## Atxn7l3 (Ataxin-7-like protein 3), Mus musculus [A2AWT3]

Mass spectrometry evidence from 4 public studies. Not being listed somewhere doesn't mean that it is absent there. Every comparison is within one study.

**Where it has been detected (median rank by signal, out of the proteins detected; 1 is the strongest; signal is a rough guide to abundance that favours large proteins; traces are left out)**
- MIN6 cells [#3900 of 8300 (1 study)]

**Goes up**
- LPS and IL-4 (24 h) vs naive [CD19+ B cells sorted from lymph nodes of adult C57BL/6 mice]: 5.7× (n=3)
- anti-CD40 + IL-4 (40 h) vs naive [B cells purified from lymph nodes of adult C57BL/6 mice]: 3.5× (n=3)
- anti-IgM + IL-4 (40 h) vs naive [B cells purified from lymph nodes of adult C57BL/6 mice]: 3.3× (n=3)

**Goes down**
- TLR9 ligand added vs none, in Rock1 knockout B cells stimulated with anti-IgM and anti-CD40 [splenic CD23+ B cells from mice, purified and stimulated in vitro]: 1.3× (n=4)
- CD3/CD28 activation for 24 h vs non-stimulated, empty vector [primary CD4+ T cells from mice transduced with an empty vector]: 1.5× (n=4)